Title: vesicle-fusing ATPase (vps4b), Danio rerio [A5WWM0]

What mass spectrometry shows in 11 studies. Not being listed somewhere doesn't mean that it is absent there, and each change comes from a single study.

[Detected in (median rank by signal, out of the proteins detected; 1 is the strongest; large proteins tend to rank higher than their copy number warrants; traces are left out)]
* sperm — no. 860 of 4700 (1 study)
* endothelial cells — no. 780 of 2000 (1 study)
* embryo — no. 1400 of 5700 (2 studies, 510 to 2200)
* PAC2 cells — no. 1500 of 6400 (1 study)
* testis — no. 690 of 1100 (1 study)
* heart — no. 720 of 1200 (1 study)
* atrium — no. 1600 of 5300 (1 study)
* ventricle — no. 1800 of 5000 (1 study)
* liver — no. 1900 of 5200 (1 study)
* larval trunk — no. 2200 of 5700 (1 study)
* eye — no. 1800 of 2700 (1 study)